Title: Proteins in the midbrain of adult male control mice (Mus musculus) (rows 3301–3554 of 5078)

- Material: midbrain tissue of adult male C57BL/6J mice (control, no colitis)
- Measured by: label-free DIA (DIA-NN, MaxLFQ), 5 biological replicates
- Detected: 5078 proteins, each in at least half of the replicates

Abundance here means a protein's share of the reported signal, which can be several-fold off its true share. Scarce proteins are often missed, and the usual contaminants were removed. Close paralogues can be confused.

- Slc7a5, Large neutral amino acids transporter small subunit 1 [Q9Z127] [18 ppm]
- Snx7, Sorting nexin-7 [Q9CY18] [18 ppm]
- Pik3ca, Phosphatidylinositol 4,5-bisphosphate 3-kinase catalytic subunit alpha isoform [P42337] [18 ppm]
- Purg, Purine-rich element-binding protein gamma [Q8R4E6] [18 ppm]
- Atg13, Autophagy-related protein 13 [Q91YI1] [18 ppm]
- Trmu, Mitochondrial tRNA-specific 2-thiouridylase 1 [Q9DAT5] [18 ppm]
- Mocs2, Molybdopterin synthase catalytic subunit [Q9Z223] [18 ppm, seen in 4 of 5]
- Kif13b, Kinesin family member 13B [A0A286YCV9] [18 ppm]
- Cxxc1, CXXC-type zinc finger protein 1 [Q9CWW7] [18 ppm]
- Ndufa8, NADH dehydrogenase [ubiquinone] 1 alpha subcomplex subunit 8 [Q9DCJ5] [18 ppm]
- Myh14, Myosin-14 [Q6URW6] [18 ppm]
- Osbpl8, Oxysterol-binding protein-related protein 8 [B9EJ86] [18 ppm]
- Cdh13, Cadherin-13 [Q9WTR5] [18 ppm]
- Ehbp1, EH domain-binding protein 1 [Q69ZW3] [18 ppm]
- Gfer, FAD-linked sulfhydryl oxidase ALR [P56213] [18 ppm]
- Itsn2, Intersectin-2 [Q9Z0R6] [18 ppm]
- Esyt2, Extended synaptotagmin-2 [Q3TZZ7] [18 ppm]
- Gab2, GRB2-associated-binding protein 2 [Q9Z1S8] [18 ppm]
- Rbm17, Splicing factor 45 [Q8JZX4] [18 ppm]
- Lrba, Lipopolysaccharide-responsive and beige-like anchor protein [Q9ESE1] [18 ppm]
- Arap1, Arf-GAP with Rho-GAP domain, ANK repeat and PH domain-containing protein 1 [Q4LDD4] [18 ppm]
- Tbpl1, TATA box-binding protein-like 1 [P62340] [18 ppm]
- Spg21, Maspardin [Q9CQC8] [18 ppm]
- Zzef1, Zinc finger ZZ-type and EF-hand domain-containing protein 1 [Q5SSH7] [18 ppm]
- Fcsk, L-fucose kinase [Q7TMC8] [18 ppm]
- Alg5, Dolichyl-phosphate beta-glucosyltransferase [Q9DB25] [18 ppm]
- Sqor, Sulfide:quinone oxidoreductase, mitochondrial [Q9R112] [18 ppm]
- Scyl1, N-terminal kinase-like protein [Q9EQC5] [18 ppm]
- Tcaf1, TRPM8 channel-associated factor 1 [Q8BNE1] [18 ppm]
- Mtif2, Translation initiation factor IF-2, mitochondrial [Q91YJ5] [18 ppm]
- Pnpt1, Polyribonucleotide nucleotidyltransferase 1, mitochondrial [Q8K1R3] [18 ppm]
- Rrp1, Ribosomal RNA processing protein 1 homolog A [P56183] [18 ppm]
- Rrm1, Ribonucleoside-diphosphate reductase large subunit [P07742] [18 ppm]
- Egln1, Egl nine homolog 1 [Q91YE3] [18 ppm]
- Pold1, DNA polymerase delta catalytic subunit [P52431] [18 ppm]
- Pik3r1, Phosphatidylinositol 3-kinase regulatory subunit alpha [P26450] [18 ppm]
- Unc45a, Protein unc-45 homolog A [Q99KD5] [18 ppm]
- Sestd1, SEC14 domain and spectrin repeat-containing protein 1 [Q80UK0] [17 ppm]
- Stk38, Serine/threonine-protein kinase 38 [Q91VJ4] [17 ppm]
- Sepsecs, O-phosphoseryl-tRNA(Sec) selenium transferase [Q6P6M7] [17 ppm]
- Pip5k1a, Phosphatidylinositol 4-phosphate 5-kinase type-1 alpha [P70182] [17 ppm]
- Exoc6, Exocyst complex component 6 [Q8R313] [17 ppm]
- Vars2, Valine--tRNA ligase, mitochondrial [Q3U2A8] [17 ppm]
- Cwc27, Spliceosome-associated protein CWC27 homolog [Q3TKY6] [17 ppm]
- Extl2, Exostosin-like 2 [Q9ES89] [17 ppm, seen in 4 of 5]
- Ermp1, Endoplasmic reticulum metallopeptidase 1 [Q3UVK0] [17 ppm]
- Mrpl39, Large ribosomal subunit protein mL39 [Q9JKF7] [17 ppm]
- Ophn1, Oligophrenin-1 [Q99J31] [17 ppm]
- Bnip1, Vesicle transport protein SEC20 [Q6QD59] [17 ppm]
- Sbno1, Protein strawberry notch homolog 1 [Q689Z5] [17 ppm]
- Coq5, 2-methoxy-6-polyprenyl-1,4-benzoquinol methylase, mitochondrial [Q9CXI0] [17 ppm]
- Fxn, Frataxin, mitochondrial [O35943] [17 ppm]
- Ssh2, Protein phosphatase Slingshot homolog 2 [Q5SW75] [17 ppm]
- Cdk5rap3, CDK5 regulatory subunit-associated protein 3 [Q99LM2] [17 ppm]
- Trrap, Transformation/transcription domain-associated protein [Q80YV3] [17 ppm]
- Birc6, Dual E2 ubiquitin-conjugating enzyme/E3 ubiquitin-protein ligase BIRC6 [O88738] [17 ppm]
- Mef2d, Myocyte-specific enhancer factor 2D [Q63943] [17 ppm]
- Rars2, Probable arginine--tRNA ligase, mitochondrial [Q3U186] [17 ppm]
- Dido1, Death-inducer obliterator 1 [Q8C9B9] [17 ppm]
- Nsdhl, Sterol-4-alpha-carboxylate 3-dehydrogenase, decarboxylating [Q9R1J0] [17 ppm]
- Tbl1x, F-box-like/WD repeat-containing protein TBL1X [Q9QXE7] [17 ppm]
- Coro1c, Coronin-1C [Q9WUM4] [17 ppm]
- Mipep, Mitochondrial intermediate peptidase [A6H611] [17 ppm]
- Lyn, Tyrosine-protein kinase Lyn [P25911] [17 ppm]
- Mtco2, Cytochrome c oxidase subunit 2 [P00405] [17 ppm, seen in 4 of 5]
- Zpr1, Zinc finger protein ZPR1 [Q62384] [17 ppm]
- Camk4, Calcium/calmodulin-dependent protein kinase type IV [P08414] [17 ppm]
- Igbp1, Immunoglobulin-binding protein 1 [Q61249] [17 ppm]
- Ca8, Carbonic anhydrase-related protein [P28651] [17 ppm]
- Rmdn3, Regulator of microtubule dynamics protein 3 [Q3UJU9] [17 ppm]
- Stag2, Cohesin subunit SA-2 [O35638] [17 ppm]
- Syt6, Synaptotagmin-6 [Q9R0N8] [17 ppm]
- Slitrk1, SLIT and NTRK-like protein 1 [Q810C1] [17 ppm]
- Magi1, Membrane-associated guanylate kinase, WW and PDZ domain-containing protein 1 [Q6RHR9] [17 ppm]
- Arhgap12, Rho GTPase-activating protein 12 [Q8C0D4] [17 ppm]
- Strip2, Striatin-interacting proteins 2 [Q8C9H6] [17 ppm]
- Nlgn1, Neuroligin-1 [Q99K10] [17 ppm]
- Tspyl5, Testis-specific Y-encoded-like protein 5 [Q69ZB3] [17 ppm]
- Ranbp6, Ran-binding protein 6 [Q8BIV3] [17 ppm]
- Phax, Phosphorylated adapter RNA export protein [Q9JJT9] [17 ppm]
- Eml6, Echinoderm microtubule-associated protein-like 6 [Q5SQM0] [17 ppm]
- Robo1, Roundabout homolog 1 [O89026] [17 ppm]
- Sowahc, Ankyrin repeat domain-containing protein SOWAHC [Q8C0J6] [17 ppm]
- Mrps26, Small ribosomal subunit protein mS26 [Q80ZS3] [17 ppm]
- Atpaf2, ATP synthase mitochondrial F1 complex assembly factor 2 [Q91YY4] [17 ppm]
- Dnah8, Dynein axonemal heavy chain 8 [Q91XQ0] [17 ppm]
- Stx17, Syntaxin-17 [Q9D0I4] [17 ppm]
- Dmxl1, DmX-like protein 1 [Q6PNC0] [17 ppm]
- Map9, Microtubule-associated protein 9 [Q3TRR0] [17 ppm]
- Nkiras2, NF-kappa-B inhibitor-interacting Ras-like protein 2 [Q9CR56] [17 ppm]
- Memo1, Protein MEMO1 [Q91VH6] [17 ppm]
- Thyn1, Thymocyte nuclear protein 1 [Q91YJ3] [17 ppm]
- Fxr1, RNA-binding protein FXR1 [Q61584] [17 ppm]
- Rab27a, Ras-related protein Rab-27A [Q9ERI2] [17 ppm]
- Fam120b, Constitutive coactivator of peroxisome proliferator-activated receptor gamma [Q6RI63] [17 ppm]
- Vav3, Guanine nucleotide exchange factor VAV3 [Q9R0C8] [17 ppm]
- Dnajb12, DnaJ homolog subfamily B member 12 [Q9QYI4] [17 ppm]
- Pla2g6, 85/88 kDa calcium-independent phospholipase A2 [P97819] [17 ppm]
- Deptor, DEP domain-containing mTOR-interacting protein [Q570Y9] [17 ppm]
- Cherp, Calcium homeostasis endoplasmic reticulum protein [Q8CGZ0] [17 ppm]
- Ttc4, Tetratricopeptide repeat protein 4 [Q8R3H9] [17 ppm]
- Fhip2b, FHF complex subunit HOOK-interacting protein 2B [Q80YR2] [17 ppm]
- Syngap1, Ras/Rap GTPase-activating protein SynGAP [F6SEU4] [17 ppm]
- Hook1, Protein Hook homolog 1 [Q8BIL5] [17 ppm]
- Stx5, Syntaxin-5 [Q8K1E0] [17 ppm]
- Ptprt, Receptor-type tyrosine-protein phosphatase T [Q99M80] [17 ppm]
- Inpp5j, Phosphatidylinositol 4,5-bisphosphate 5-phosphatase A [P59644] [17 ppm]
- Tsc22d1, TSC22 domain family protein 1 [P62500] [17 ppm]
- Stk4, Serine/threonine-protein kinase 4 [Q9JI11] [17 ppm]
- Sat2, Thialysine N-epsilon-acetyltransferase [Q6P8J2] [17 ppm]
- Sh3pxd2b, SH3 and PX domain-containing protein 2B [A2AAY5] [17 ppm]
- R3hcc1, R3H and coiled-coil domain-containing protein 1 [Q8BSI6] [17 ppm]
- Map7, Ensconsin [O88735] [17 ppm]
- Smarcd1, SWI/SNF-related matrix-associated actin-dependent regulator of chromatin subfamily D member 1 [Q61466] [17 ppm]
- Fer, Tyrosine-protein kinase Fer [P70451] [17 ppm]
- Xrcc6, X-ray repair cross-complementing protein 6 [P23475] [17 ppm]
- Akap9, A-kinase anchor protein 9 [Q70FJ1] [17 ppm]
- Ptpn1, Tyrosine-protein phosphatase non-receptor type 1 [P35821] [17 ppm]
- Pals1, Protein PALS1 [Q9JLB2] [17 ppm]
- Mb21d2, Nucleotidyltransferase MB21D2 [Q8C525] [17 ppm]
- Gpn1, GPN-loop GTPase 1 [Q8VCE2] [17 ppm]
- Spock2, Testican-2 [Q9ER58] [16 ppm]
- Sirt5, NAD-dependent protein deacylase sirtuin-5, mitochondrial [Q8K2C6] [16 ppm]
- Cdc23, Cell division cycle protein 23 homolog [Q8BGZ4] [16 ppm]
- Atp6v1d, V-type proton ATPase subunit D [P57746] [16 ppm]
- Afg3l2, Mitochondrial inner membrane m-AAA protease component AFG3L2 [Q8JZQ2] [16 ppm]
- Pi4k2a, Phosphatidylinositol 4-kinase type 2-alpha [Q2TBE6] [16 ppm]
- Snx32, Sorting nexin-32 [Q80ZJ7] [16 ppm]
- Stau1, Double-stranded RNA-binding protein Staufen homolog 1 [Q9Z108] [16 ppm]
- Ctsa, Lysosomal protective protein [P16675] [16 ppm]
- Cblb, E3 ubiquitin-protein ligase CBL-B [Q3TTA7] [16 ppm]
- Rnf40, E3 ubiquitin-protein ligase BRE1B [Q3U319] [16 ppm]
- Gfod2, Glucose-fructose oxidoreductase domain-containing protein 2 [Q9CYH5] [16 ppm]
- Jmy, Junction-mediating and -regulatory protein [Q9QXM1] [16 ppm]
- Prmt7, Protein arginine N-methyltransferase 7 [Q922X9] [16 ppm]
- Adar, Double-stranded RNA-specific adenosine deaminase [Q99MU3] [16 ppm]
- Gpd2, Glycerol-3-phosphate dehydrogenase, mitochondrial [Q64521] [16 ppm]
- Ica1l, Islet cell autoantigen 1-like protein [Q3TY65] [16 ppm]
- Slc27a1, Long-chain fatty acid transport protein 1 [Q60714] [16 ppm]
- Ube3b, Ubiquitin-protein ligase E3B [Q9ES34] [16 ppm]
- Cops7b, COP9 signalosome complex subunit 7b [Q8BV13] [16 ppm]
- Rras2, Ras-related protein R-Ras2 [P62071] [16 ppm]
- Ano8, Anoctamin-8 [Q6PB70] [16 ppm]
- Rbbp5, Retinoblastoma-binding protein 5 [Q8BX09] [16 ppm]
- Lmtk3, Serine/threonine-protein kinase LMTK3 [Q5XJV6] [16 ppm]
- Msh6, DNA mismatch repair protein Msh6 [P54276] [16 ppm]
- Eif2b5, Translation initiation factor eIF2B subunit epsilon [Q8CHW4] [16 ppm]
- Aimp2, Aminoacyl tRNA synthase complex-interacting multifunctional protein 2 [Q8R010] [16 ppm]
- Cpox, Oxygen-dependent coproporphyrinogen-III oxidase, mitochondrial [P36552] [16 ppm]
- Washc1, WASH complex subunit 1 [Q8VDD8] [16 ppm]
- Ubp1, Upstream-binding protein 1 [Q811S7] [16 ppm]
- Xrn1, 5'-3' exoribonuclease 1 [P97789] [16 ppm]
- Nup155, Nuclear pore complex protein Nup155 [Q99P88] [16 ppm]
- S100a11, Protein S100-A11 [P50543] [16 ppm, seen in 4 of 5]
- Pigu, GPI-anchor transamidase component PIGU [Q8K358] [16 ppm]
- Ncbp3, Nuclear cap-binding protein subunit 3 [Q8BZR9] [16 ppm]
- Arid1b, AT-rich interactive domain-containing protein 1B [E9Q4N7] [16 ppm]
- Tlcd3b, Ceramide synthase [Q7TNV1] [16 ppm]
- Blvrb, Flavin reductase (NADPH) [Q923D2] [16 ppm]
- Slc2a13, Proton myo-inositol cotransporter [Q3UHK1] [16 ppm]
- Fbxo7, F-box only protein 7 [Q3U7U3] [16 ppm]
- Lnpk, Endoplasmic reticulum junction formation protein lunapark [Q7TQ95] [16 ppm]
- Mblac1, Metallo-beta-lactamase domain-containing protein 1 [Q8BWY4] [16 ppm]
- Ankrd34b, Ankyrin repeat domain-containing protein 34B [Q3UUF8] [16 ppm]
- Hbs1l, HBS1-like protein [Q69ZS7] [16 ppm]
- Plekha6, Pleckstrin homology domain-containing family A member 6 [Q7TQG1] [16 ppm]
- Rhog, Rho-related GTP-binding protein RhoG [P84096] [16 ppm]
- Dis3, Exosome complex exonuclease RRP44 [Q9CSH3] [16 ppm]
- Des, Desmin [P31001] [16 ppm, seen in 4 of 5]
- Dcxr, L-xylulose reductase [Q91X52] [16 ppm]
- Fbxw11, F-box/WD repeat-containing protein 11 [Q5SRY7] [16 ppm]
- Urgcp, Up-regulator of cell proliferation [Q5NCI0] [16 ppm]
- Utrn, Utrophin [E9Q6R7] [16 ppm]
- Cnr1, Cannabinoid receptor 1 [P47746] [16 ppm, seen in 4 of 5]
- Saal1, Protein SAAL1 [Q9D2C2] [16 ppm]
- Bcas2, Pre-mRNA-splicing factor SPF27 [Q9D287] [16 ppm]
- Eif2b2, Translation initiation factor eIF2B subunit beta [Q99LD9] [16 ppm]
- Commd5, COMM domain-containing protein 5 [Q8R395] [16 ppm]
- Spata2l, Spermatogenesis-associated protein 2-like protein [Q8BNN1] [16 ppm]
- Cabp1, Calcium-binding protein 1 [Q9JLK7] [16 ppm]
- Mtch1, Mitochondrial carrier homolog 1 [Q791T5] [16 ppm]
- Gigyf1, GRB10-interacting GYF protein 1 [Q99MR1] [16 ppm]
- Anapc1, Anaphase-promoting complex subunit 1 [P53995] [16 ppm]
- Dgkd, Diacylglycerol kinase delta [E9PUQ8] [16 ppm]
- Svop, Synaptic vesicle 2-related protein [Q8BFT9] [16 ppm]
- Bag1, BAG family molecular chaperone regulator 1 [Q60739] [16 ppm]
- Bod1l, Biorientation of chromosomes in cell division protein 1-like 1 [E9Q6J5] [16 ppm]
- Tmem263, Transmembrane protein 263 [Q9DAM7] [16 ppm]
- Ppil3, Peptidyl-prolyl cis-trans isomerase-like 3 [Q9D6L8] [16 ppm]
- Sh3bgrl2, SH3 domain-binding glutamic acid-rich-like protein 2 [Q8BG73] [16 ppm]
- Mon1b, Vacuolar fusion protein MON1 homolog B [Q8BMQ8] [16 ppm]
- Scaper, S phase cyclin A-associated protein in the ER [B2RXS3] [16 ppm]
- Ndufaf1, Complex I intermediate-associated protein 30, mitochondrial [Q9CWX2] [16 ppm]
- Phactr2, Phosphatase and actin regulator [F7D4H5] [16 ppm]
- Rbm39, RNA-binding protein 39 [Q8VH51] [16 ppm]
- Usp35, Ubiquitin-specific peptidase 35 [M0QWN7] [16 ppm]
- Usp39, Ubiquitin carboxyl-terminal hydrolase 39 [Q3TIX9] [16 ppm]
- Gigyf2, GRB10-interacting GYF protein 2 [Q6Y7W8] [16 ppm]
- Asphd2, Aspartate beta-hydroxylase domain-containing protein 2 [Q80VP9] [16 ppm]
- Gusb, Beta-glucuronidase [P12265] [16 ppm]
- Stx7, Syntaxin-7 [O70439] [16 ppm]
- Rngtt, mRNA-capping enzyme [O55236] [16 ppm]
- Tbcc, Tubulin-specific chaperone C [Q8VCN9] [16 ppm]
- Reep3, Receptor expression-enhancing protein 3 [Q99KK1] [16 ppm]
- Mettl16, RNA N(6)-adenosine-methyltransferase METTL16 [Q9CQG2] [16 ppm]
- Ckap4, Cytoskeleton-associated protein 4 [Q8BMK4] [16 ppm]
- Setd1a, Histone-lysine N-methyltransferase SETD1A [E9PYH6] [16 ppm]
- Dph5, Diphthine methyl ester synthase [Q9CWQ0] [16 ppm]
- Crnkl1, Crooked neck-like protein 1 [P63154] [16 ppm]
- Xpnpep3, Xaa-Pro aminopeptidase 3 [B7ZMP1] [16 ppm]
- Lrch1, Leucine-rich repeat and calponin homology domain-containing protein 1 [P62046] [16 ppm]
- Vwa5b1, von Willebrand factor A domain-containing protein 5B1 [A9Z1V5] [16 ppm]
- Nup153, Nuclear pore complex protein Nup153 [E9Q3G8] [15 ppm]
- Stambp, STAM-binding protein [Q9CQ26] [15 ppm]
- Heatr3, HEAT repeat-containing protein 3 [Q8BQM4] [15 ppm]
- Lipe, Hormone-sensitive lipase [P54310] [15 ppm]
- Ascc3, Activating signal cointegrator 1 complex subunit 3 [E9PZJ8] [15 ppm]
- Cpd, Carboxypeptidase D [O89001] [15 ppm]
- Gas2, Growth arrest-specific protein 2 [P11862] [15 ppm]
- Nup58, Nucleoporin p58/p45 [Q8R332] [15 ppm]
- Snx9, Sorting nexin-9 [Q91VH2] [15 ppm]
- Zc3h11a, Zinc finger CCCH domain-containing protein 11A [Q6NZF1] [15 ppm]
- Cmip, C-Maf-inducing protein [Q9D486] [15 ppm]
- Vash1, Tubulinyl-Tyr carboxypeptidase 1 [Q8C1W1] [15 ppm]
- RTRAF, RNA transcription, translation and transport factor protein [Q9CQE8] [15 ppm]
- Aplp1, Amyloid beta precursor like protein 1 [Q03157] [15 ppm]
- Fam234b, Protein FAM234B [Q8BYI8] [15 ppm]
- Fech, Ferrochelatase, mitochondrial [P22315] [15 ppm]
- Pitpnm3, Membrane-associated phosphatidylinositol transfer protein 3 [Q3UHE1] [15 ppm]
- Cog2, Conserved oligomeric Golgi complex subunit 2 [Q921L5] [15 ppm]
- Cacnb3, Voltage-dependent L-type calcium channel subunit beta-3 [P54285] [15 ppm]
- Ntrk3, NT-3 growth factor receptor [Q6VNS1] [15 ppm]
- Q91WD4, UPF0415 protein C7orf25 homolog [15 ppm]
- Stat5b, Signal transducer and activator of transcription 5B [P42232] [15 ppm]
- Sbf2, Myotubularin-related protein 13 [E9PXF8] [15 ppm]
- Actl6a, Actin-like protein 6A [Q9Z2N8] [15 ppm]
- Eif3m, Eukaryotic translation initiation factor 3 subunit M [Q99JX4] [15 ppm]
- Gtf3c4, General transcription factor 3C polypeptide 4 [Q8BMQ2] [15 ppm]
- Ttr, Transthyretin [P07309] [15 ppm]
- Commd4, COMM domain-containing protein 4 [Q9CQ02] [15 ppm]
- Shank2, SH3 and multiple ankyrin repeat domains protein 2 [Q80Z38] [15 ppm]
- Tub, Tubby protein [P50586] [15 ppm]
- Ca1, Carbonic anhydrase 1 [P13634] [15 ppm]
- Rabep2, Rab GTPase-binding effector protein 2 [Q91WG2] [15 ppm]
- Gas2l1, GAS2-like protein 1 [Q8JZP9] [15 ppm]
- Tnip1, TNFAIP3-interacting protein 1 [Q9WUU8] [15 ppm]
- Nova2, RNA-binding protein Nova-2 [A0A1W2P872] [15 ppm]
- Dnajb5, DnaJ homolog subfamily B member 5 [O89114] [15 ppm]
- Zfr, Zinc finger RNA-binding protein [O88532] [15 ppm]
- Pde4a, 3',5'-cyclic-AMP phosphodiesterase 4A [O89084] [15 ppm]
- Aktip, AKT-interacting protein [Q64362] [15 ppm]
- Inf2, Inverted formin-2 [Q0GNC1] [15 ppm]
- Crot, Peroxisomal carnitine O-octanoyltransferase [Q9DC50] [15 ppm]
- Cpne7, Copine-7 [Q0VE82] [15 ppm]